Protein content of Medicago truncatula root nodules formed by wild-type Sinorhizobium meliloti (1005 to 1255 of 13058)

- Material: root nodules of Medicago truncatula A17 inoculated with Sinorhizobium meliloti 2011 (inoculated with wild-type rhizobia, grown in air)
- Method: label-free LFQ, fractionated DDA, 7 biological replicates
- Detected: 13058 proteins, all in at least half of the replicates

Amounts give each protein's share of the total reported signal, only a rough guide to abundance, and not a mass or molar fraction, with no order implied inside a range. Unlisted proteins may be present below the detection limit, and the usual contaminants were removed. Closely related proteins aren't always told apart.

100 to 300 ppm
gene or accession	accession	protein name	matched species
11405640	G7K2Q8	Putative threonine--tRNA ligase	Medicago truncatula
11405917	G7IP84	Inositol-1-monophosphatase	Medicago truncatula
11407054	G7L5K7	Proteasome inhibitor-like protein, putative	Medicago truncatula
11407456	B7FLU4	NOP56-like pre RNA processing ribonucleoprotein	Medicago truncatula
11407634	G7ICV1	Pre-mRNA splicing factor ATP-dependent RNA helicase	Medicago truncatula
11407964	G7JNQ7	Putative initiation factor eIF-4 gamma, MA3	Medicago truncatula
11408999	G7IGL6	Endoplasmic oxidoreductin protein	Medicago truncatula
11409694	G7KRJ1	Eukaryotic translation initiation factor	Medicago truncatula
11409927	G7L6H8	Glutathione S-transferase, amino-terminal domain protein	Medicago truncatula
11410239	G7IMU5	Putative small GTPase superfamily, ARF/SAR type, P-loop containing nucleoside triphosphate hydrolase	Medicago truncatula
11410363	G7J2E7	Biotin/lipoyl attachment domain protein	Medicago truncatula
11413927	G7IMY8	Disease resistance response protein Pi176	Medicago truncatula
11413936	G7JHA8	RNA-binding (RRM/RBD/RNP motif) family protein	Medicago truncatula
11414398	G7K5M8	Pyruvate dehydrogenase E1 component subunit alpha	Medicago truncatula
11415199	G7KYU1	Receptor-like kinase plant	Medicago truncatula
11415810	Q2HV71	Protease-associated PA	Medicago truncatula
11415840	G7LH57	Serine hydroxymethyltransferase	Medicago truncatula
11416327	G7L359	Caffeic acid O-methyltransferase	Medicago truncatula
11416415	G7JTY4	LL-diaminopimelate aminotransferase	Medicago truncatula
11416905	Q2HV70	Proteinase inhibitor I9, subtilisin propeptide	Medicago truncatula
11417509	G7KP65	Putative adenylylsulfatase	Medicago truncatula
11418213	G7J5Y6	Transmembrane protein, putative	Medicago truncatula
11418341	G7IQF1	Putative sulfur carrier protein ThiS adenylyltransferase	Medicago truncatula
11418454	G7J8G7	5-methylthioadenosine/S-adenosylhomocysteine nucleosidase	Medicago truncatula
11419220	G7I5U3	Peptide N-acetyl-beta-D-glucosaminyl asparaginase amidase A	Medicago truncatula
11419222	A1BLP7	Thioredoxin	Medicago truncatula
11419421	G7I373	Dolichyl-diphosphooligosaccharide--protein glycosyltransferase subunit 1	Medicago truncatula
11419641	G7KEN6	Heat shock protein 81-2	Medicago truncatula
11419944	G7JEN4	3-phosphoshikimate 1-carboxyvinyltransferase	Medicago truncatula
11420634	G7ILA7	UDP-glucosyltransferase family protein	Medicago truncatula
11420883	G7JKQ6	Dynamin-2B-like protein	Medicago truncatula
11421056	G7K503	Fasciclin-like arabinogalactan protein	Medicago truncatula
11421635	G7I2I2	Calmodulin-domain kinase CDPK protein	Medicago truncatula
11421675	G7J914	Caffeic acid O-methyltransferase	Medicago truncatula
11422511	G7J5Z1	Dolichyl-diphosphooligosaccharide--protein glycosyltransferase subunit 1	Medicago truncatula
11422570	G7LCY6	Peptidyl-prolyl cis-trans isomerase	Medicago truncatula
11422620	G7L8U5	Transmembrane 9 superfamily member	Medicago truncatula
11422623	G7IRG3	Eukaryotic translation initiation factor 3 subunit I	Medicago truncatula
11423909	G7IJ55	Putative RNA helicase	Medicago truncatula
11424595	G7J1A1	Tryptophan synthase	Medicago truncatula
11425184	G7KTI5	Putative villin headpiece, villin/Gelsolin, ADF-H/Gelsolin-like domain-containing protein	Medicago truncatula
11425489	G7I6N5	60S ribosomal L4-like protein	Medicago truncatula
11425503	B7FMF1	UMP-CMP kinase	Medicago truncatula
11425639	G7KWI2	Importin subunit alpha	Medicago truncatula
11426055	G7KSG3	Acyl carrier protein	Medicago truncatula
11426174	G7JDZ5	Putative urease accessory protein UreG	Medicago truncatula
11426347	G7JK45	Monocopper oxidase SKS1-like protein	Medicago truncatula
11426406	G7JPD1	Protein disulfide-isomerase	Medicago truncatula
11429401	G7K5Z4	Serine hydroxymethyltransferase	Medicago truncatula
11429414	G7JXL1	Diaminopimelate decarboxylase	Medicago truncatula
11429415	Q155U2	Putative S-phase kinase-associated protein	Medicago truncatula
11429581	G7KWG6	Protein transporter Sec23-like protein	Medicago truncatula
11429679	G7J6Y1	Polyadenylate-binding protein	Medicago truncatula
11429932	G7J950	Eukaryotic translation initiation factor 3 subunit B	Medicago truncatula
11431381	Q5IFH8	Glycosyltransferase	Medicago truncatula
11431403	G7J7M2	NADH:ubiquinone oxidoreductase protein	Medicago truncatula
11431799	G7J579	FH protein interacting protein FIP1, putative	Medicago truncatula
11432294	G7J5Q8	Putative Serpin family protein	Medicago truncatula
11432340	G7K325	Putative Longin-like domain-containing protein	Medicago truncatula
11433061	G7II48	Heat shock 70 kDa protein	Medicago truncatula
11433073	G7IMH4	Glutaredoxin	Medicago truncatula
11433372	G7J4K7	Putative tetratricopeptide-like helical domain-containing protein	Medicago truncatula
11434432	G7KJZ8	Glucose-6-phosphate isomerase	Medicago truncatula
11434921	G7JXI6	26S proteasome non-ATPase regulatory subunit-like protein	Medicago truncatula
11434979	G7I6M4	Eukaryotic translation initiation factor 4E	Medicago truncatula
11435067	G7J3D6	DEK domain chromatin associated protein	Medicago truncatula
11435209	G7K7P5	Putative nucleotide-binding alpha-beta plait domain-containing protein	Medicago truncatula
11435356	A2Q3W4	Dihydroflavonol 4-reductase-like protein	Medicago truncatula
11435427	G7J9X2	60S ribosomal protein L39-3	Medicago truncatula
11435528	G7K6H8	Chromosome region maintenance protein 1/exportin	Medicago truncatula
11435802	G7JJ92	Multi-copper oxidase-like protein	Medicago truncatula
11436648	G7K8P9	Microtubule associated protein, MAP65/ASE1 family protein	Medicago truncatula
11437314	B7FGN1	Multiprotein bridging factor 1b-like protein	Medicago truncatula
11437707	A2Q555	Nucleosome/chromatin assembly factor group protein	Medicago truncatula
11437730	G7JVC5	NADH-cytochrome b5 reductase	Medicago truncatula
11437926	G7J870	Probable 6-phosphogluconolactonase	Medicago truncatula
11439650	G7IN02	Plasma membrane ATPase	Medicago truncatula
11440405	G7JC28	3-oxoacyl-[acyl-carrier-protein] reductase	Medicago truncatula
11440569	G7JIL4	V-type proton ATPase subunit a	Medicago truncatula
11440778	G7I9F7	Importin subunit alpha	Medicago truncatula
11441226	G7JSP8	Methionine-tRNA ligase, putative	Medicago truncatula
11441602	G7JNH3	Alanine--tRNA ligase	Medicago truncatula
11441722	G7JT65	Cupin family protein	Medicago truncatula
11442277	G7K3L9	2-oxoacid dehydrogenase acyltransferase family protein	Medicago truncatula
11442529	B7FGX7	Transmembrane protein, putative	Medicago truncatula
11442868	G7IGG4	Adipocyte plasma membrane-associated-like protein	Medicago truncatula
11444325	G7LB82	Proteasome subunit alpha type	Medicago truncatula
11444866	G7IY76	Enhancer of mRNA-decapping-like protein	Medicago truncatula
11445320	G7J1F5	Glycerophosphoryl diester phosphodiesterase family protein	Medicago truncatula
11445692	G7JGC6	Nodulin-like protein	Medicago truncatula
11445757	G7JQS3	Secretory carrier-associated membrane protein	Medicago truncatula
11445926	G7L9V7	Pectinesterase	Medicago truncatula
11446388	Q2HRX3	Pectinesterase	Medicago truncatula
25479594	A0A072TIU5	DUF3411 domain protein	Medicago truncatula
25480527	I3SFE3	Proteasome subunit alpha type	Medicago truncatula
25480899	A0A072TFE0	Putative thioredoxin-like protein	Medicago truncatula
25481056	G8A0P3	Glycosyltransferase	Medicago truncatula
25484933	I3T4W9	Putative small GTPase superfamily, P-loop containing nucleoside triphosphate hydrolase	Medicago truncatula
25485534	I3SF71	GDT1 family protein	Medicago truncatula
25485588	A0A072W240	Diphosphomevalonate decarboxylase	Medicago truncatula
25486116	B7FGM0	Peroxiredoxin	Medicago truncatula
25486536	A0A072VHI1	GroES chaperonin	Medicago truncatula
25486575	A0A072V740	Sucrose synthase	Medicago truncatula
25487046	A0A072VJU8	Glutathione S-transferase, amino-terminal domain protein	Medicago truncatula
25487375	A0A072VAZ4	Eukaryotic translation initiation factor 3 subunit E	Medicago truncatula
25487634	A0A072VCC4	Epoxide hydrolase-like protein	Medicago truncatula
25487714	A0A072VM16	Prohibitin	Medicago truncatula
25488128	A0A072V5G1	Multidrug resistance protein ABC transporter family protein	Medicago truncatula
25488848	B7FJS4	Nucleosome/chromatin assembly factor group protein	Medicago truncatula
25489031	A0A072UXW2	Putative transcription factor WD40-like family	Medicago truncatula
25489146	A0A072UWT2	DEK carboxy-terminal domain protein	Medicago truncatula
25489552	I3SCE9	Putative succinate dehydrogenase (Quinone)	Medicago truncatula
25489587	A0A072VA87	L-ascorbate oxidase	Medicago truncatula
25490199	I3SC37	Allergenic isoflavone reductase-like protein Bet protein	Medicago truncatula
25490757	A0A072UWC3	Proliferating cell nuclear antigen	Medicago truncatula
25491384	A0A072USC3	Nucleoporin 50 Ran-binding domain protein, putative	Medicago truncatula
25491725	A0A072UHI8	Peroxidase	Medicago truncatula
25492086	A0A072UKK0	Secretory carrier-associated membrane protein	Medicago truncatula
25492213	A0A072UJ51	Putative NADH:ubiquinone reductase (Non-electrogenic)	Medicago truncatula
25492721	A0A072UM11	Lipid transfer protein	Medicago truncatula
25492725	A0A072UX31	NAD(P)H:quinone oxidoreductase, type IV protein	Medicago truncatula
25493057	I3SPW7	Putative small GTPase superfamily, P-loop containing nucleoside triphosphate hydrolase	Medicago truncatula
25493196	I3SWK6	Epoxide hydrolase	Medicago truncatula
25493746	A0A072V124	Putative SOUL heme-binding protein	Medicago truncatula
25494013	A0A072UQU5	Endo-1,3-1,4-beta-D-glucanase-like protein	Medicago truncatula
25494015	A0A072US82	Endo-1,3-1,4-beta-D-glucanase-like protein	Medicago truncatula
25495079	A0A072U4Q0	Pyruvate kinase	Medicago truncatula
25495139	A0A072U4W5	Putative nucleotide-binding alpha-beta plait domain-containing protein	Medicago truncatula
25495361	A0A072U6R5	Eukaryotic translation initiation factor 3 subunit M	Medicago truncatula
25496189	A0A072U870	Glycosyltransferase	Medicago truncatula
25496515	A0A072UKP4	NADH-ubiquinone oxidoreductase, putative	Medicago truncatula
25498039	A0A072TXU3	Glutaredoxin C4	Medicago truncatula
25498171	A0A072TZB9	40S ribosomal protein S6	Medicago truncatula
25498196	A0A072TYP7	Peptidylprolyl isomerase	Medicago truncatula
25499641	A0A072U5R5	Eukaryotic translation initiation factor 3 subunit D	Medicago truncatula
25500060	A0A072TM16	Nuclear RNA-binding-like protein	Medicago truncatula
25500514	B7FJV9	Heme oxygenase 1 protein	Medicago truncatula
25501732	A0A072TT32	Mannosyl-oligosaccharide glucosidase	Medicago truncatula
25501749	I3SCJ8	RW1-like protein, putative	Medicago truncatula
25502531	A0A072TQR0	Putative nucleotide-binding alpha-beta plait domain-containing protein	Medicago truncatula
A0A072TMU4	A0A072TMU4	Inactive purple acid phosphatase-like protein	Medicago truncatula
A0A072U2I5	A0A072U2I5	HR-like lesion-inducing protein	Medicago truncatula
A0A072U3U0	A0A072U3U0	CS domain protein	Medicago truncatula
A0A072U5J4	A0A072U5J4	Monodehydroascorbate reductase	Medicago truncatula
A0A072U7X0	A0A072U7X0	Ribosomal protein L15	Medicago truncatula
A0A072UK33	A0A072UK33	Mediator of RNA polymerase II transcription subunit 36a	Medicago truncatula
A0A072UM25	A0A072UM25	Argonaute protein 1A	Medicago truncatula
A0A072V2Z0	A0A072V2Z0	ER membrane protein complex subunit-like protein	Medicago truncatula
A0A072V9M3	A0A072V9M3	Elongation factor 1-beta	Medicago truncatula
A0A072VDQ5	A0A072VDQ5	Coatomer subunit beta	Medicago truncatula
A0A072VIQ3	A0A072VIQ3	Putative transcription factor C3H family	Medicago truncatula
A0A072VLZ2	A0A072VLZ2	GDP-D-mannose-3,5-epimerase	Medicago truncatula
A0A072VN38	A0A072VN38	Acetyltransferase component of pyruvate dehydrogenase complex	Medicago truncatula
A0A072VP40	A0A072VP40	Pyruvate kinase	Medicago truncatula
A0A072VQU1	A0A072VQU1	1,2-dihydroxy-3-keto-5-methylthiopentene dioxygenase	Medicago truncatula
aapP	aapP	putative general L-amino acid transport ATP-binding ABC transporter	Sinorhizobium meliloti
accD	S4SZQ7	Acetyl-coenzyme A carboxylase carboxyl transferase subunit beta	Medicago truncatula
aoc	Q711Q9	Allene oxide cyclase	Medicago truncatula
atpC	atpC	putative ATP synthase epsilon chain	Sinorhizobium meliloti
B7FGY0	B7FGY0	Cytochrome b5-like heme/steroid-binding domain protein	Medicago truncatula
bacA	bacA	Putative transport protein,essential for bacteroid development	Sinorhizobium meliloti
cgtA	cgtA	Putative GTP-binding protein	Sinorhizobium meliloti
deaD	deaD	Putative ATP-dependent RNA helicase	Sinorhizobium meliloti
dppF1	dppF1	Oligopeptide ABC transporter,ATP-binding component	Sinorhizobium meliloti
etfA1	etfA1	Putative electron transfer flavoprotein alpha-subunit alpha-ETF flavoprotein	Sinorhizobium meliloti
exoN2	exoN2	putative UTP--glucose-1-phosphate uridylyltransferase	Sinorhizobium meliloti
fixG	fixG	FixG iron sulfur membrane protein	Sinorhizobium meliloti
ftsH	ftsH	putative metalloprotease transmembrane protein	Sinorhizobium meliloti
G7I4J0	G7I4J0	Putative aminoacyltransferase, E1 ubiquitin-activating enzyme	Medicago truncatula
G7IC40	G7IC40	Phosphogluco-mutase	Medicago truncatula
G7IHY5	G7IHY5	ATP-dependent 6-phosphofructokinase	Medicago truncatula
G7J2Y6	G7J2Y6	Peroxidase	Medicago truncatula
G7J924	G7J924	Peroxidase	Medicago truncatula
G7JAR7	G7JAR7	Serine hydroxymethyltransferase	Medicago truncatula
G7JB93	G7JB93	Phosphoinositide phospholipase C	Medicago truncatula
G7JBC0	G7JBC0	Protein transport protein SEC23	Medicago truncatula
G7JK70	G7JK70	Acytochrome-C oxidase/electron carrier protein	Medicago truncatula
G7JNP9	G7JNP9	Mitogen-activated protein kinase	Medicago truncatula
G7JSS8	G7JSS8	ABC transporter B family protein	Medicago truncatula
G7JYQ8	G7JYQ8	Aconitate hydratase	Medicago truncatula
G7K519	G7K519	Lipid transfer protein	Medicago truncatula
G7KAF6	G7KAF6	Phospho-2-dehydro-3-deoxyheptonate aldolase	Medicago truncatula
G7KBZ4	G7KBZ4	Putative SGS domain, HSP20-like chaperone, acetyltransferase A, auxiliary subunit	Medicago truncatula
G7KDJ3	G7KDJ3	Succinate dehydrogenase [ubiquinone] flavoprotein subunit, mitochondrial	Medicago truncatula
G7KRL3	G7KRL3	Calreticulin	Medicago truncatula
G7L1U2	G7L1U2	MtN26	Medicago truncatula
G7L1V2	G7L1V2	Aldo/keto reductase family oxidoreductase	Medicago truncatula
G7L842	G7L842	Evolutionarily carboxy-terminal region protein	Medicago truncatula
G7LBH6	G7LBH6	Small nuclear ribonucleoprotein Sm D2	Medicago truncatula
glnB	glnB	Nitrogen regulatory protein PII	Sinorhizobium meliloti
gltX	gltX	Glutamyl-tRNA synthetase	Sinorhizobium meliloti
glyS	glyS	putative glycyl-tRNA synthetase beta chain	Sinorhizobium meliloti
groES2	groES2	chaperonin	Sinorhizobium meliloti
I3S6I7	I3S6I7	V-type proton ATPase subunit G	Medicago truncatula
ID:35938094	ID:35938094	hypothetical protein	Sinorhizobium meliloti
ID:35965488	ID:35965488	Putative peptidase	Sinorhizobium meliloti
ID:35965694	ID:35965694	putative NADH-ubiquinone oxidoreductase	Sinorhizobium meliloti
ID:35965824	ID:35965824	Hypothetical protein	Sinorhizobium meliloti
ID:35966356	ID:35966356	Putative MRP-related protein	Sinorhizobium meliloti
ID:35966724	ID:35966724	putative NAD/NADP dependent oxidoreductase	Sinorhizobium meliloti
ID:35966894	ID:35966894	Phospholipase D family protein	Sinorhizobium meliloti
ID:35967188	ID:35967188	hypothetical protein	Sinorhizobium meliloti
ID:35967247	ID:35967247	Methyltransferase	Sinorhizobium meliloti
ID:35967667	ID:35967667	hypothetical protein	Sinorhizobium meliloti
ID:35967681	ID:35967681	Putative chemotaxis methyl-accepting receptor	Sinorhizobium meliloti
ID:35968081	ID:35968081	hypothetical protein	Sinorhizobium meliloti
ID:35968388	ID:35968388	hypothetical protein,ATP binding protein	Sinorhizobium meliloti
ID:35968533	ID:35968533	Putative oxidoreductase	Sinorhizobium meliloti
ID:35968685	ID:35968685	Hypothetical protein	Sinorhizobium meliloti
ID:35968704	ID:35968704	hypothetical protein,contains a peptidyl-prolyl cis-trans isomerase signature	Sinorhizobium meliloti
ID:35973354	ID:35973354	Hypothetical protein	Sinorhizobium meliloti
kdsA	kdsA	putative 2-dehydro-3-deoxyphosphooctonate aldolase	Sinorhizobium meliloti
livK	livK	Putative leucine-specific binding protein precursor	Sinorhizobium meliloti
metK	metK	putative S-adenosylmethionine synthetase	Sinorhizobium meliloti
MTR_0199s0040	A0A072TFU7	60S ribosomal protein L37a-2	Medicago truncatula
MTR_0212s0080	A0A072THF6	NADH dehydrogenase [ubiquinone] iron-sulfur protein	Medicago truncatula
MTR_1g090773	B3SGL8	Binding to TOMV RNA 1L (Long form) protein	Medicago truncatula
MTR_2g044580	G7IIR7	DnaJ heat shock family protein	Medicago truncatula
MTR_2g067660	A0A072VAA5	Succinate-semialdehyde dehydrogenase	Medicago truncatula
MTR_2g078240	A0A072VB19	Calcium-binding EF-hand protein	Medicago truncatula
MTR_3g045190	A0A072V5S0	Late embryogenesis abundant protein	Medicago truncatula
MTR_3g077640	G7J5E5	Plastid phosphate translocator	Medicago truncatula
MTR_3g093810	A0A072V2E6	Ubiquinol-cytochrome C reductase complex 6.7 kDa protein, putative	Medicago truncatula
MTR_4g071130	G7JIM0	Coatomer subunit alpha	Medicago truncatula
MTR_4g102390	A0A072UPR1	Hsc70-interacting protein	Medicago truncatula
MTR_4g123670	G7JQ16	Armadillo/beta-catenin-like repeat protein	Medicago truncatula
MTR_4g133600	G7JLQ8	Calcium-binding protein	Medicago truncatula
MTR_5g032140	A0A072UF32	Translation initiation factor IF-2	Medicago truncatula
MTR_5g075690	G7K5T7	Cytochrome B-c1 complex, subunit 8	Medicago truncatula
MTR_5g099070	G7KFF1	Niemann-pick C1-like protein	Medicago truncatula
MTR_6g461980	A0A072UAN2	Nodule Cysteine-Rich (NCR) secreted peptide	Medicago truncatula
MTR_7g007940	A0A072U6V1	Nodule Cysteine-Rich (NCR) secreted peptide	Medicago truncatula
MTR_7g103070	I3SIE3	Putative small monomeric GTPase	Medicago truncatula
MTR_7g110660	A0A072U517	Prolyl-tRNA synthetase family protein	Medicago truncatula
MTR_8g078370	G7LFK4	V-type proton ATPase subunit H	Medicago truncatula
murA	murA	putative UDP-N-acetylglucosamine 1-carboxyvinyltransferase	Sinorhizobium meliloti
nerA	nerA	Putative glycerol trinitrate (GTN) reductase	Sinorhizobium meliloti
nuoD1	nuoD1	putative NADH-quinone oxidoreductase subunit D 1	Sinorhizobium meliloti
nusB	nusB	Putative N utilization substance protein B	Sinorhizobium meliloti
phbB	phbB	Acetoacetyl-CoA reductase	Sinorhizobium meliloti
phrR	phrR	Transcription regulator	Sinorhizobium meliloti
proB2	proB2	Putative glutamate 5-kinase	Sinorhizobium meliloti
proS	proS	putative prolyl-tRNA synthetase	Sinorhizobium meliloti
purU1	purU1	Putative formyltetrahydrofolate deformylase	Sinorhizobium meliloti
pyrG	pyrG	putative CTP synthase	Sinorhizobium meliloti
ropB1	ropB1	putative outer membrane protein	Sinorhizobium meliloti
rpoZ	rpoZ	DNA-directed RNA polymerase omega subunit	Sinorhizobium meliloti
rpsK	rpsK	putative 30S ribosomal protein S11	Sinorhizobium meliloti
suhB	suhB	Putative inositol monophosphatase	Sinorhizobium meliloti
thrA	thrA	putative homoserine dehydrogenase	Sinorhizobium meliloti
tkt2	tkt2	putative transketolase	Sinorhizobium meliloti